ANKRD27 (Ankyrin repeat domain-containing protein 27), Homo sapiens [Q96NW4]

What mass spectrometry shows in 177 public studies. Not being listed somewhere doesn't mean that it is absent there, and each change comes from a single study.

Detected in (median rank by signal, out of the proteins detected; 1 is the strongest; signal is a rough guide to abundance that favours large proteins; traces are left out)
D283 Med cells — rank 2000 of 9600 (1 study)
SK-MEL-239 cells — rank 1400 of 4700 (1 study)
K029A cells — rank 1800 of 6600 (1 study)
UT-7 cells — rank 1800 of 5900 (1 study)
JJN-3 cells — rank 2200 of 8400 (1 study)
OVCAR-8 cells — rank 2000 of 6300 (2 studies, 830 to 3100)
TEX cells — rank 2100 of 6800 (1 study)
THP-1 macrophages (Homo sapiens with Vaccinia virus) — rank 2300 of 7200 (1 study)
RC-K8 cells — rank 2700 of 7800 (1 study)
KG-1 cells — rank 2400 of 6000 (1 study)
NALM-6 cells — rank 3000 of 8100 (1 study)
SET-2 cells — rank 2500 of 5900 (1 study)
pelvis — rank 2500 of 5400 (1 study)
lung — rank 3300 of 9800 (2 studies, 1500 to 5200)
EOL-1 cells — rank 2600 of 5900 (1 study)
HL-60 cells — rank 2600 of 5700 (3 studies, 2000 to 2600)
urothelial cells — rank 2900 of 7500 (1 study)
pelvis bone marrow — rank 2600 of 5500 (1 study)
KG-1a cells — rank 2700 of 6000 (1 study)
KBM-7 cells — rank 3000 of 7500 (1 study)
urothelial cells (Homo sapiens with BK polyomavirus) — rank 3000 of 7500 (1 study)
Flp-In T-REx 293 cells — rank 3200 of 8300 (1 study)
RS4;11 cells — rank 2700 of 5800 (1 study)
U937 cells — rank 2900 of 6100 (4 studies, 2300 to 3500)
renal proximal tubular epithelial cells (Homo sapiens with BK polyomavirus) — rank 3200 of 7500 (1 study)
renal proximal tubular epithelial cells — rank 3300 of 7500 (1 study)
LP-1 cells — rank 3400 of 8100 (1 study)
HCCLM3 cells — rank 3000 of 5800 (1 study)
skin-derived mast cells — rank 2500 of 4100 (1 study)
SW620 cells — rank 3500 of 7900 (1 study)
SK-MEL-28 cells — rank 4100 of 11000 (1 study)
OPM-2 cells — rank 3600 of 8100 (1 study)
MEG-01 cells — rank 3400 of 7400 (1 study)
CD34+ hematopoietic stem/progenitor cells — rank 3400 of 7000 (1 study)
MOLM-13 cells — rank 3600 of 7600 (2 studies, 3000 to 4100)
U1 cells (Homo sapiens with Human immunodeficiency virus 1) — rank 3300 of 6400 (1 study)
embryoid bodies — rank 4000 of 9500 (1 study)
K562 cells — rank 3600 of 7300 (11 studies, middle half 3300 to 4200)
vertebra bone marrow — rank 3100 of 5400 (1 study)
NCI-H292 cells — rank 3300 of 6000 (1 study)
H1299 cells — rank 3700 of 7500 (2 studies, 3700 to 3800)
HEK293 Flp-In cells — rank 4000 of 8400 (1 study)
MV4-11 cells — rank 3500 of 6700 (4 studies, 2400 to 4700)
germinal vesicle oocytes — rank 3400 of 6000 (1 study)
ME-1 cells — rank 3300 of 5800 (1 study)
SCaBER cells — rank 3200 of 5400 (1 study)
MM6 cells — rank 3400 of 5900 (1 study)
PL-21 cells — rank 3400 of 5700 (1 study)
MM1 cells — rank 3400 of 5900 (1 study)
Kasumi-1 cells — rank 3300 of 5200 (2 studies, 2900 to 3600)
A1847 cells — rank 3000 of 4400 (1 study)
MCF-7 cells — rank 4000 of 7900 (8 studies, middle half 3700 to 4900)
MDA-MB-468 cells — rank 4300 of 8800 (2 studies, 3900 to 4600)
MEL202 R625G-DEG cells — rank 4000 of 7900 (1 study)
induced pluripotent stem cells — rank 4500 of 9600 (3 studies, 3900 to 6100)
H460 cells — rank 3700 of 6500 (1 study)
KM12 cells — rank 3800 of 6700 (1 study)
HT-29 cells — rank 4400 of 9100 (3 studies, 4200 to 4800)
OCI-AML2 cells — rank 3400 of 5200 (2 studies, 3000 to 3700)
ML-2 cells — rank 3500 of 5800 (1 study)
PLB-985 cells — rank 3600 of 5900 (1 study)
SUM159PT cells — rank 3900 of 6800 (2 studies, 2900 to 4800)
1321N1 cells — rank 4900 of 11000 (1 study)
Panc 10.05 cells — rank 3500 of 5500 (1 study)
BT-20 cells — rank 4200 of 8100 (1 study)
NB4 cells — rank 3600 of 6000 (1 study)
MDA-MB-231 cells — rank 4600 of 9300 (5 studies, 3500 to 6700)
OCI-AML3 cells — rank 3700 of 6000 (1 study)
soleus muscle — rank 3600 of 5800 (1 study)
GP2d cells — rank 3900 of 6700 (1 study)
LS180 cells — rank 5000 of 11000 (1 study)
SKM-1 cells — rank 3700 of 6000 (1 study)
Mono-Mac-6 cells — rank 3800 of 6000 (1 study)
colon mucosa — rank 3400 of 4900 (1 study)
THP-1 cells — rank 3900 of 6300 (2 studies, 3700 to 4100)
U2OS cells — rank 4600 of 8700 (3 studies, 4500 to 5600)
2-cell embryo — rank 3800 of 6100 (1 study)
PANC-1 cells — rank 4200 of 7200 (2 studies, 3100 to 5300)
Jurkat cells — rank 4400 of 7700 (3 studies, 2900 to 5000)
OVCAR-3 cells — rank 4600 of 8700 (2 studies, 4500 to 4700)
KM12L4a cells — rank 3700 of 5600 (1 study)
kidney tubular epithelial cells — rank 4800 of 9200 (1 study)
OCI-AML5 cells — rank 3800 of 5900 (1 study)
U-87 MG cells — rank 4400 of 7900 (2 studies, 4100 to 4800)
HEL92.1.7 cells — rank 3900 of 5800 (1 study)
MIA PaCa-2 cells — rank 4500 of 7800 (2 studies, 3900 to 5100)
HAP1 cells — rank 4300 of 7200 (3 studies, 4000 to 5800)
22Rv1 cells — rank 4400 of 7300 (1 study)
T-ALL cells — rank 4400 of 7500 (1 study)
A375 cells — rank 4300 of 7100 (2 studies, 3400 to 5200)
SW480 cells — rank 4700 of 8500 (2 studies, 3700 to 5800)
T-REx-293 cells — rank 4900 of 8900 (1 study)
A-498 cells — rank 4500 of 7400 (1 study)
HCT116 cells — rank 4900 of 9000 (3 studies, 4400 to 5200)
peripheral blood leukemia cells — rank 4000 of 5800 (1 study)
NCI-H929 cells — rank 4900 of 8500 (1 study)
colon cancer cells — rank 4100 of 6100 (1 study)
DLD-1 cells — rank 5100 of 9300 (2 studies, 4400 to 5700)
Huh7 cells — rank 5100 of 9100 (2 studies, 4300 to 5900)
A2780 cells — rank 4600 of 7300 (1 study)
LPS141 cells — rank 4400 of 6600 (1 study)
lymphoma cell lines — rank 5100 of 9100 (1 study)
HaCaT cells (Homo sapiens with Human alphaherpesvirus 1) — rank 4400 of 6600 (1 study)
HEK293 cells — rank 4800 of 7900 (10 studies, middle half 3600 to 5200)
Ramos cells — rank 4500 of 6800 (1 study)
peripheral blood mononuclear cells — rank 4400 of 6600 (1 study)
cultured breast cell line — rank 4500 of 6900 (1 study)
organotypic epidermis — rank 4500 of 6700 (1 study)
HFFF-TERT fibroblasts (Homo sapiens with human cytomegalovirus) — rank 4700 of 7300 (1 study)
A549 cells (Homo sapiens with Simian adenovirus Y25 with Severe acute respiratory syndrome coronavirus 2) — rank 4400 of 6400 (1 study)
RCC4 cells — rank 4400 of 6300 (1 study)
Flp-In 293 cells — rank 4800 of 7700 (1 study)
A549 cells — rank 4900 of 7800 (6 studies, 2900 to 5500)
HMy2.C1R cells — rank 4900 of 7700 (1 study)
VCaP cells — rank 4700 of 7100 (1 study)
IMR-90 cells — rank 5300 of 8800 (1 study)
KYSE-270 cells — rank 5200 of 8300 (1 study)
HEK293T cells — rank 5200 of 8300 (6 studies, 4000 to 6900)
CD4+ T cells — rank 5000 of 7700 (1 study)
A549 cells (Homo sapiens with Influenza A virus) — rank 5400 of 8800 (2 studies, 4700 to 6000)
OCI-Ly1 cells — rank 5100 of 7900 (1 study)
SEM cells — rank 5200 of 8100 (1 study)
SW1990 cells — rank 4900 of 7000 (1 study)
leukemic stem/progenitor cells — rank 5200 of 7800 (1 study)
HFFF-TERT fibroblasts (Homo sapiens with Human betaherpesvirus 5) — rank 5200 of 7800 (1 study)
NCI-H660 cells — rank 5800 of 9500 (1 study)
PC-3 cells — rank 5700 of 9000 (1 study)
RKO cells — rank 5200 of 7400 (1 study)
embryonic stem cells — rank 5800 of 9300 (2 studies, 5700 to 6000)
mesenchymal stem cells — rank 5300 of 7500 (1 study)
head and neck squamous cell carcinoma tumor — rank 5800 of 9200 (1 study)
SU.86.86 cells — rank 5400 of 7900 (1 study)
mobilized peripheral blood CD34+ cells — rank 5500 of 8300 (1 study)
prefrontal cortex — rank 5600 of 8500 (1 study)
prostate cancer cells — rank 6000 of 9600 (1 study)
HT-1080 cells — rank 5600 of 8500 (2 studies, 5400 to 5900)
HaCaT cells — rank 5700 of 8400 (3 studies, 4200 to 6600)
LNCaP cells — rank 5900 of 8800 (1 study)
SH-SY5Y cells — rank 6200 of 9400 (3 studies, 5400 to 6200)
foreskin fibroblasts — rank 6200 of 9000 (1 study)
colorectal tumor — rank 6800 of 10000 (1 study)
Merkel cell carcinoma xenograft tumor (Homo sapiens with Mus musculus) — rank 7400 of 11000 (1 study)

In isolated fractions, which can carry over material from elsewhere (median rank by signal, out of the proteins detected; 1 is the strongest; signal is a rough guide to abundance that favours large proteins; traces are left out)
K562 cells, lysosomes — rank 670 of 3700 (1 study)
A549 cells, early endosomes (Homo sapiens with Influenza A virus) — rank 1900 of 7400 (1 study)

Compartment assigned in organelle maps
Golgi apparatus, including endosome and lysosome — MCF7 cells
ribosome — SGBS adipocytes

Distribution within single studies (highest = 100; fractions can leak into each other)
HCC1599 cells 100, HCC2157 cells 26, MDA-MB-468 cells 26, MDA-MB-231 cells 25, down to MDA-MB-453 cells 22
UT-7 cells 100, U-937 cells 66, KG-1 cells 61, SET-2 cells 57, down to SD-1 cells 7
PEER cells 100, BE-13 cells 79, ALL-PO cells 73, MOLT-16 cells 72, down to PF-382 cells 33
MOLM-16 cells 100, NOMO-1 cells 18, K562 cells 16

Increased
EBV infection (4 days) vs uninfected, in primary B cells isolated from human peripheral blood and cultured: 1.4× (n=3)
EBV infection (7 days) vs uninfected, in primary B cells isolated from human peripheral blood and cultured: 1.5× (n=3)
EBV infection (14 days) vs uninfected, in primary B cells isolated from human peripheral blood and cultured: 1.5× (n=3)
everolimus vs DMSO, in CT5-3hTERT cancer-associated fibroblast spheroids: 4.3× (n=3)
invasive carcinoma vs FOXJ1-negative epithelium, in laser-microdissected epithelial cells from human fallopian tube lesions and high-grade serous carcinoma: 1.7× (n=6)
STARD7 shRNA knockdown vs control shRNA, in human MCF7 breast cancer cells: 1.7× (n=3)
hydroxychloroquine vs water control, in human MIA PaCa-2 pancreatic cancer cells: quantified only in HCQ (n=3)
500 nM brequinar (7 days) vs DMSO, in human PaTu-8902 pancreatic cancer cells: 1.4× (n=3)
5 uM brequinar (7 days) vs DMSO, in human PaTu-8902 pancreatic cancer cells: 1.5× (n=3)
2 days after wounding vs 1 day after wounding, in full-thickness skin biopsies from leg wounds of healthy older adults: 7× (n=14)
7 days after wounding vs 1 day after wounding, in full-thickness skin biopsies from leg wounds of healthy older adults: 2× (n=14)

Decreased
cisplatin vs dimethylformamide vehicle, in human A549 lung carcinoma cells: 1.6× (n=5)
late basophilic stage vs proerythroblast/early basophilic stage, in FACS-sorted erythroid cells from in vitro differentiation of human CD34+ hematopoietic stem and progenitor cells: 1.6× (n=4)
polychromatophilic stage vs late basophilic stage, in FACS-sorted erythroid cells from in vitro differentiation of human CD34+ hematopoietic stem and progenitor cells: 1.6× (n=4)
orthochromatic stage vs polychromatophilic stage, in FACS-sorted erythroid cells from in vitro differentiation of human CD34+ hematopoietic stem and progenitor cells: 2.5× (n=4)
YRDC knockdown vs control knockdown, both in high threonine medium, in human GSC456 glioblastoma stem cells: 1.5× (n=4)
MG132 vs DMSO in complete medium, in human HEK293T cells: 2.1× (n=4)
MG132 vs DMSO in cysteine-free medium, in human HEK293T cells: 1.6× (n=4)
venetoclax-azacitidine resistant subline vs parental, in human HL-60 acute myeloid leukemia cells: 1.7× (n=4)
elesclomol with CuCl2 vs vehicle (DMSO), in human HT-1080 fibrosarcoma cells: 1.4× (n=3)
RSL3 vs vehicle (DMSO), in human HT-1080 fibrosarcoma cells: 1.4× (n=3)
day 1 vs day 0 of neuronal differentiation, in H9 human embryonic stem cells differentiating into induced neurons by NGN2 induction: 1.7× (n=2)
day 2 vs day 0 of neuronal differentiation, in H9 human embryonic stem cells differentiating into induced neurons by NGN2 induction: 1.5× (n=2)
day 4 vs day 0 of neuronal differentiation, in H9 human embryonic stem cells differentiating into induced neurons by NGN2 induction: 2.1× (n=2)
day 6 vs day 0 of neuronal differentiation, in H9 human embryonic stem cells differentiating into induced neurons by NGN2 induction: 2.2× (n=2); this study has 3 more such comparisons
day 14 of neuronal induction vs undifferentiated iPSCs, in human iPSC-derived cells carrying doxycycline-inducible NGN2, cultured feeder-free: quantified only in iPSC (n=3)
day 3 of neuronal differentiation vs undifferentiated iPSCs, in human KOLF2.1J iPSCs differentiated into neurons in culture: 2× (n=5)
day 7 of neuronal differentiation vs undifferentiated iPSCs, in human KOLF2.1J iPSCs differentiated into neurons in culture: 2× (n=5)
day 10 of neuronal differentiation vs undifferentiated iPSCs, in human KOLF2.1J iPSCs differentiated into neurons in culture: 2.2× (n=5)
day 14 of neuronal differentiation vs undifferentiated iPSCs, in human KOLF2.1J iPSCs differentiated into neurons in culture: 1.5× (n=5)
day 21 of neuronal differentiation vs undifferentiated iPSCs, in human KOLF2.1J iPSCs differentiated into neurons in culture: 1.5× (n=5)
chronic BRAF-inhibitor resistant vs parental, both DMSO-treated, in human K029A melanoma cells: 3.4× (n=3)
ATP6V1E1 knockdown vs non-targeting control, in lysosomes isolated by Lyso-IP from human K562 CRISPRi cells (total lysosomal extract): 1.5× (n=3)
differentiation day 3 (72 h) vs proliferating myoblasts (day -1), in immortalized human KM155C25 skeletal muscle satellite cells: 1.3× (n=3)
differentiation day 4 (96 h) vs proliferating myoblasts (day -1), in immortalized human KM155C25 skeletal muscle satellite cells: 1.4× (n=3)
TR-57 (150 nM, 48 h) vs DMSO vehicle, in human MDA-MB-231 triple-negative breast cancer cells: 1.6× (n=11)
E14 (1 µM, 18 h) vs DMSO, in human MM.1S multiple myeloma cells: 1.7× (n=4)
CTCF degradation by IAA (24 h) vs untreated, in human SEM B-cell acute lymphoblastic leukemia cells carrying an auxin-inducible degron on CTCF: 1.4× (n=3)
CTCF degradation by IAA (48 h) vs untreated, in human SEM B-cell acute lymphoblastic leukemia cells carrying an auxin-inducible degron on CTCF: 1.4× (n=3)
2% DMSO vs N2B27 medium without DMSO, in human naive pluripotent stem cells differentiated in 2D culture toward trophectoderm: 1.8×

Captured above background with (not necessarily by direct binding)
RAF1-TurboID vs GFP-TurboID, both in full medium, in streptavidin pull-downs of biotinylated proteins from human cells with doxycycline-inducible TurboID fusions: 2.7× (n=3)
RAF1 catalytic domain-TurboID vs GFP-TurboID, both in full medium, in streptavidin pull-downs of biotinylated proteins from human cells with doxycycline-inducible TurboID fusions: 3× (n=3)
TurboID-TMEM192 vs cytosolic TurboID-NES, both after starvation and replenishment, in streptavidin pull-downs of biotinylated proteins from human Flp-In T-REx 293 cells expressing TurboID fusions: 6.2× (n=3)
lysosomal APEX2 (LAMP1) vs cytosolic APEX2 (NES), in streptavidin pull-downs of APEX2-biotinylated proteins from human HEK293T cells: 2.6× (n=3)
late endosome/lysosome APEX2 (LAMTOR1) vs cytosolic APEX2 (NES), in streptavidin pull-downs of APEX2-biotinylated proteins from human HEK293T cells: 2.3× (n=3)

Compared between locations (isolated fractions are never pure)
microsomes vs cell lysate, in human HEK293T cells expressing cleavable epitope-tagged REEP5: 1.7× higher (n=3)

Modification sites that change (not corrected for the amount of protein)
S634 phosphorylation (Q96NW4): 10% serum (10 min) vs untreated, in human ML-1 cells: 20× higher (n=4)
S962 phosphorylation (Q96NW4): SARS-CoV-2 infection (24 h) vs mock, in human A549-ACE2 cells: 1.9× higher (n=3)
S962 phosphorylation (Q96NW4): Salmonella infection (30 min) vs uninfected, in human HCT116 cells: 1.8× higher (n=3)
S962 phosphorylation (Q96NW4): activation for 6 h vs unstimulated, in human Jurkat T cells: 1.7× lower (n=3)
S962 phosphorylation (Q96NW4): activation for 18 h vs unstimulated, in human Jurkat T cells: 2.1× lower (n=3)
S962 phosphorylation (Q96NW4): 10 µM L41 (72 h) vs untreated, in human U251 glioblastoma cells: 1.8× lower (n=4)
S970 phosphorylation (Q96NW4): 10% serum (10 min) vs untreated, in human BT-474 cells: 3.3× lower (n=4)
T1023 phosphorylation (Q96NW4): 10% serum (10 min) vs untreated, in human BT-474 cells: 1.8× lower (n=4)
T1023 phosphorylation (Q96NW4): okadaic acid vs untreated, in human retinal pigment epithelial cells: 1.3× lower (n=3)
T1023 phosphorylation (Q96NW4): DYRK1A(WT)-SFB overexpression vs parental, in human RPE-1 retinal pigment epithelial cells: 1.7× higher (n=4)
T1023 phosphorylation (Q96NW4): SCF (8 min) vs untreated, in human skin-derived mast cells cultured from skin: 2.1× higher (n=3)
T1023 phosphorylation (Q96NW4): SCF (8 min) vs untreated, in human skin-derived mast cells cultured from foreskin tissue: 2.1× higher (n=3)
T1023 phosphorylation (Q96NW4): additional 10% serum (10 min) vs untreated, in human SU-DHL-4 cells: 1.6× lower (n=4)